glnR – Glutamine synthetase repressor, Staphylococcus aureus

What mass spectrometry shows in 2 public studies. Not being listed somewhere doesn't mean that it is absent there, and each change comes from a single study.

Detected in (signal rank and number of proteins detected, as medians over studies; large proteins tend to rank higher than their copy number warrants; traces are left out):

• cultured cells — #1200 of 1900 (1 study)

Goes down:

• 6 µM L15 (5 h) vs DMSO, in Staphylococcus aureus USA300 Lac (JE2) cells: 8x (n=4)
• 6 h vs 3 h of growth, in cells of Staphylococcus aureus USA300 LAC grown in TSB: 1.6x (n=4)
• 16 h vs 3 h of growth, in cells of Staphylococcus aureus USA300 LAC grown in TSB: 3.1x (n=4)